Title: PEG10 (Retrotransposon-derived protein PEG10) in Homo sapiens (entries 1 to 204 of 408)

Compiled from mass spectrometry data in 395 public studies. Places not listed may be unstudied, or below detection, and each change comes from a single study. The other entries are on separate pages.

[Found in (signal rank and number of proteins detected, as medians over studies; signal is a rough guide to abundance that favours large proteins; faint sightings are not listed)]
• MD55A3 cells  #530 of 7700 (1 study)
• VL-17A cells  #530 of 6100 (1 study)
• SU-DIPGXIII cells  #410 of 2600 (1 study)
• BxPC-3 cells  #490 of 3400 (2 studies, 480 to 490)
• HepG2 cells  #700 of 6200 (19 studies, middle half 570 to 1100)
• trophoblast stem cells  #660 of 5200 (2 studies, 400 to 910)
• RCC4 cells  #720 of 6300 (1 study)
• HepAD38 cells  #700 of 4400 (1 study)
• U251 cells  #870 of 5400 (3 studies, 540 to 2500)
• pluripotent stem cell-derived neurons  #770 of 4100 (1 study)
• HAP1 cells  #1100 of 7000 (12 studies, middle half 850 to 1300)
• LGG275 astrocytoma cells  #960 of 5300 (1 study)
• glioblastoma stem cells  #780 of 3400 (1 study)
• KM12L4a cells  #1000 of 5600 (1 study)
• pancreatic cancer cells  #1100 of 6300 (1 study)
• NCI-H1975 cells  #1100 of 5500 (2 studies, 580 to 1500)
• EBC-1 cells  #1300 of 7100 (1 study)
• iPSC-derived myoblasts  #1200 of 5700 (1 study)
• HPAC cells  #1100 of 4300 (2 studies, 420 to 1700)
• OECM-1 cells  #1400 of 6700 (1 study)
• iPSC-derived astrocytes (Homo sapiens with JC polyomavirus)  #1500 of 7600 (1 study)
• B-ALL cells  #750 of 1800 (1 study)
• LN-229 cells  #580 of 1100 (1 study)
• T47D cells  #1300 of 5200 (2 studies, 1200 to 1500)
• hESC-derived organoids  #1600 of 7200 (1 study)
• Huh7 cells  #1600 of 7100 (10 studies, middle half 1300 to 2000)
• prostate cancer cells  #1500 of 5800 (2 studies, 570 to 2400)
• C3A cells  #1100 of 3400 (1 study)
• WM-266-4 cells  #970 of 2500 (1 study)
• COR-L24 cells  #1900 of 8500 (1 study)
• prostate cancer organoids  #1700 of 7100 (1 study)
• H1299 cells  #1800 of 7300 (3 studies, 1400 to 2300)
• HEK293 cells  #1700 of 6600 (30 studies, middle half 1400 to 2200)
• KM12C cells  #1700 of 6800 (1 study)
• NCI-H660 cells  #2100 of 9500 (1 study)
• Caco-2 cells  #1500 of 4900 (6 studies, 270 to 3200)
• epithelial cells  #1200 of 2900 (1 study)
• Huh7 cells (Homo sapiens with Poliovirus)  #930 of 1800 (1 study)
• SK-MEL-28 cells  #1800 of 7000 (2 studies, 1700 to 1900)
• LP-1 cells  #2000 of 8100 (1 study)
• pancreatic cancer cell lines  #1300 of 3500 (1 study)
• Ewing sarcoma cells  #1900 of 7300 (1 study)
• NT2-D1 cells  #1600 of 4800 (1 study)
• Huh7 cells (Homo sapiens with Severe acute respiratory syndrome coronavirus 2)  #1800 of 5900 (2 studies, 1700 to 1800)
• placenta  #930 of 1600 (1 study)
• podocytes  #1300 of 2900 (1 study)
• EGI-1 cells  #1800 of 5800 (1 study)
• lentoid bodies  #2200 of 8700 (1 study)
• iPSC-derived astrocytes  #2000 of 6900 (2 studies, 1900 to 2100)
• HK-2 cells (Homo sapiens with Severe acute respiratory syndrome coronavirus 2)  #1600 of 4300 (1 study)
• Caki-1 cells  #1400 of 3400 (1 study)
• KMS-34 cells  #1700 of 4700 (1 study)
• neural progenitor cells  #2100 of 7500 (2 studies, 1500 to 2800)
• 22Rv1 cells  #1800 of 5100 (7 studies, 530 to 4600)
• pancreatic β-like cell spheroids  #1200 of 2400 (1 study)
• Huh-7 Lunet cells  #1300 of 2700 (1 study)
• KM12SM cells  #2100 of 6700 (1 study)
• T-REx-293 cells  #2200 of 7100 (2 studies, 1300 to 3000)
• naive pluripotent stem cells  #1700 of 4300 (1 study)
• Huh7 cells (Homo sapiens with Dengue virus)  #1100 of 1800 (1 study)
• HEK293 Flp-In cells  #2400 of 8400 (1 study)
• Merkel cell carcinoma xenograft tumor (Homo sapiens with Mus musculus)  #2800 of 11000 (1 study)
• Huh7 cells (Homo sapiens with Zika virus)  #1100 of 1800 (1 study)
• RD cells (Homo sapiens with Enterovirus A71)  #1400 of 2600 (1 study)
• iPSC-derived podocytes  #1600 of 3400 (1 study)
• MDA-MB-468 cells  #2000 of 5400 (4 studies, 920 to 3100)
• OCI-Ly1 cells  #2500 of 7900 (1 study)
• CFPAC-1 cells  #1300 of 2200 (2 studies, 1200 to 1400)
• iPSC-derived midbrain dopaminergic neurons  #2300 of 6800 (2 studies, 1500 to 3100)
• SU.86.86 cells  #2500 of 7900 (1 study)
• Huh7 cells (Homo sapiens with SARS coronavirus)  #2300 of 6500 (1 study)
• Flp-In 293 cells  #2500 of 7700 (1 study)
• SCC13 cells  #1900 of 4400 (1 study)
• Calu-3 cells (Homo sapiens with Severe acute respiratory syndrome coronavirus 2)  #2500 of 7400 (4 studies, 1600 to 3900)
• induced neurons  #2500 of 7000 (4 studies, 1300 to 3600)
• GAMG cells  #2500 of 7400 (1 study)
• placental villi (Homo sapiens with Zika virus)  #1700 of 3200 (1 study)
• TT cells  #2700 of 8100 (1 study)
• ACHN cells  #1700 of 3400 (1 study)
• neural stem cells  #2700 of 8400 (2 studies, 2500 to 2900)
• IGROV1 cells  #2200 of 5200 (1 study)
• Caco-2 cells (Homo sapiens with Severe acute respiratory syndrome coronavirus 2)  #2200 of 5100 (4 studies, 1400 to 2600)
• Ishikawa cells  #2500 of 6800 (1 study)
• KM12 cells  #2300 of 5500 (2 studies, 1600 to 3000)
• T2 cells  #2100 of 4700 (1 study)
• midbrain organoids  #2000 of 4400 (2 studies, 1500 to 2500)
• HepaRG cells  #1500 of 2200 (3 studies, 850 to 1600)
• placental villi  #1800 of 3200 (1 study)
• Calu-3 cells  #2700 of 7400 (2 studies, 2400 to 3000)
• cultured breast cell line  #2600 of 6900 (1 study)
• RH36 cells  #2100 of 4300 (1 study)
• BEAS-2B cells  #2300 of 5200 (2 studies, 1400 to 3100)
• embryoid bodies  #2700 of 7200 (1 study)
• Hep3B2.1-7 cells  #2600 of 6600 (1 study)
• Huh7 cells (Homo sapiens with MERS coronavirus)  #2700 of 6900 (1 study)
• cortical organoids  #2400 of 5400 (2 studies, 1700 to 3100)
• differentiated neural progenitor cells  #2500 of 5900 (1 study)
• Flp-In T-REx 293 cells  #3000 of 8300 (1 study)
• glioma stem cells  #3100 of 8500 (2 studies, 3000 to 3200)
• JJN-3 cells  #3000 of 8400 (1 study)
• U-87 MG cells  #2900 of 7900 (2 studies, 2100 to 3800)
• adrenal gland  #2800 of 6900 (2 studies, 2300 to 3200)
• H4 cells  #2400 of 5100 (1 study)
• trophectoderm-like cells  #3200 of 8600 (1 study)
• choroid plexus organoids  #2700 of 6300 (1 study)
• CaOV3 cells  #2400 of 5000 (1 study)
• PSN1 cells  #3300 of 8900 (1 study)
• placenta barrier model  #2900 of 7000 (1 study)
• LX-2 cells  #3000 of 7300 (2 studies, 2200 to 3700)
• BLM cells  #3100 of 7700 (1 study)
• 293T cells  #3100 of 7600 (1 study)
• SK-N-BE(2) cells  #2900 of 6600 (2 studies, 2800 to 3000)
• adipocytes  #2000 of 3000 (1 study)
• prostate tumor orthograft (Homo sapiens with Mus musculus)  #2000 of 3000 (1 study)
• cultured cancer cells  #3300 of 8300 (1 study)
• 293T cells (Homo sapiens with Severe acute respiratory syndrome coronavirus 2)  #3200 of 7600 (1 study)
• brainstem organoids  #2000 of 3000 (1 study)
• iPSC-derived neural cells  #3300 of 8300 (1 study)
• brain organoids (Homo sapiens with Oropouche virus)  #2700 of 5200 (1 study)
• mammary xenograft tumor (Homo sapiens with Mus musculus)  #3300 of 8100 (1 study)
• SK-N-BE(2)-C cells  #2600 of 4700 (1 study)
• GSC456 glioblastoma stem cells  #3100 of 7000 (1 study)
• ovarian clear cell carcinoma cells  #2900 of 6100 (1 study)
• HD-MB03 cells  #2500 of 4300 (2 studies, 2200 to 2800)
• iPSC-derived midbrain progenitor cells  #3100 of 6700 (1 study)
• cerebral organoids  #3200 of 7200 (4 studies, 1700 to 4100)
• MDA-MB-231 cells  #3000 of 6400 (11 studies, middle half 2900 to 3400)
• kidney organoids  #2300 of 3500 (1 study)
• SUM159PT cells  #3000 of 6000 (2 studies, 2500 to 3400)
• stem cell-derived cardiomyocyte aggregates  #2400 of 4000 (1 study)
• diffuse intrinsic pontine glioma cells  #2300 of 3300 (1 study)
• SK-MEL-147 cells  #3500 of 8000 (1 study)
• OVCAR-8 cells  #3100 of 6300 (2 studies, 2900 to 3400)
• jejunal enteroids  #3300 of 6700 (1 study)
• PC-3 cells  #3500 of 7500 (5 studies, 1400 to 4700)
• A1847 cells  #2600 of 4400 (1 study)
• pancreatic duct-like organoids  #2800 of 5000 (2 studies, 2600 to 3000)
• induced hepatocytes  #3100 of 5900 (1 study)
• A549-ACE2 cells (Homo sapiens with Severe acute respiratory syndrome coronavirus 2)  #3000 of 5500 (2 studies, 2600 to 3400)
• induced pluripotent stem cells  #3600 of 7800 (13 studies, middle half 2400 to 4800)
• LM2 cells  #3500 of 7400 (1 study)
• SW1990 cells  #3400 of 7000 (1 study)
• glioblastoma cells  #3500 of 7200 (3 studies, 1800 to 5000)
• HT-1080 cells  #3800 of 8500 (2 studies, 3700 to 4000)
• SW620 cells  #3400 of 6700 (4 studies, 2200 to 5200)
• A673 cells  #3300 of 6300 (1 study)
• CHME3 cells  #2600 of 3800 (1 study)
• Mast97 cells  #3900 of 8700 (1 study)
• Hs 578T cells  #3100 of 5500 (1 study)
• SK-N-BE(2) cells (Homo sapiens with Human alphaherpesvirus 3)  #3100 of 5600 (1 study)
• BT-549 cells  #3600 of 7200 (2 studies, 3300 to 3900)
• melanoma cells  #3600 of 7400 (1 study)
• JeKo-1 cells  #3100 of 5500 (1 study)
• A549-ACE2 cells  #3300 of 6000 (2 studies, 2900 to 3600)
• 451Lu cells  #2700 of 4000 (1 study)
• AsPC-1 cells  #3500 of 6700 (1 study)
• RPMI-8226 cells  #2900 of 4500 (2 studies, 1000 to 4700)
• HMC3 cells  #3800 of 8100 (2 studies, 2200 to 5400)
• HCCLM3 cells  #3300 of 5800 (1 study)
• foreskin fibroblasts  #3700 of 7200 (1 study)
• iPSC-derived neurons  #3300 of 5600 (4 studies, 1800 to 4300)
• iPSC-derived neuronal cells  #3900 of 7600 (1 study)
• KBM-7 cells  #3800 of 7500 (1 study)
• HCT116 cells  #4300 of 9300 (2 studies, 3800 to 4700)
• H441 cells  #3900 of 7700 (2 studies, 3700 to 4100)
• OV81.2 cells  #3800 of 7200 (1 study)
• MAST109 cells  #4200 of 8700 (1 study)
• MEL202 R625G-DEG cells  #4000 of 7900 (1 study)
• telencephalic organoids  #3500 of 5900 (1 study)
• A549 cells  #3900 of 7400 (14 studies, middle half 3100 to 4400)
• OPM-2 cells  #4200 of 8100 (1 study)
• pancreatic neuroendocrine neoplasm  #3900 of 7000 (1 study)
• iPSC-derived cardiomyocytes  #3800 of 6500 (3 studies, 1800 to 4200)
• BE(2)-C cells  #3500 of 5400 (2 studies, 1800 to 5100)
• enteroids  #3700 of 6300 (1 study)
• HPAF-II cells  #3300 of 4900 (1 study)
• Ramos cells  #3900 of 6700 (2 studies, 3400 to 4400)
• KCNR cells  #4500 of 8700 (1 study)
• HMy2.C1R cells  #4200 of 7700 (1 study)
• LNCaP AI cells  #3900 of 6700 (1 study)
• Capan-2 cells  #3400 of 4900 (1 study)
• SNU-423 cells  #3900 of 6600 (1 study)
• SD-1 cells  #3700 of 5700 (1 study)
• MM.1S cells  #3600 of 5400 (5 studies, 3000 to 5300)
• mesenchymal stem cells  #4100 of 6800 (1 study)
• NCI-H1568 cells  #4200 of 7200 (1 study)
• hippocampal graft (Homo sapiens with Mus musculus)  #4400 of 7600 (1 study)
• SH-SY5Y cells  #4400 of 7800 (8 studies, middle half 3900 to 4600)
• SK-MEL-2 cells  #4500 of 8000 (1 study)
• AMO-1 cells  #3600 of 5300 (1 study)
• BJ-5ta cells  #4000 of 6400 (1 study)
• HUVEC-CS cells  #3900 of 5900 (1 study)
• iPSC-derived dopaminergic neurons  #4800 of 8800 (1 study)
• tumor pericytes  #3800 of 5600 (1 study)
• BT-474 cells  #4600 of 8000 (2 studies, 2600 to 6600)
• LPS141 cells  #4300 of 6600 (1 study)
• DU145 cells  #4100 of 6200 (2 studies, 4100 to 4200)
• A549-ACE2 cells (Homo sapiens with Severe acute respiratory syndrome-related coronavirus)  #4000 of 5700 (1 study)
• renal proximal tubular epithelial cells (Homo sapiens with BK polyomavirus)  #4600 of 7500 (1 study)
• renal proximal tubular epithelial cells  #4700 of 7500 (1 study)
• embryonic stem cells  #5200 of 9000 (3 studies, 4600 to 5200)
• MelJuSo cells  #4700 of 6700 (1 study)
• HaCaT cells  #5300 of 8400 (1 study)
• PANC-1 cells  #5100 of 7800 (3 studies, 4100 to 5300)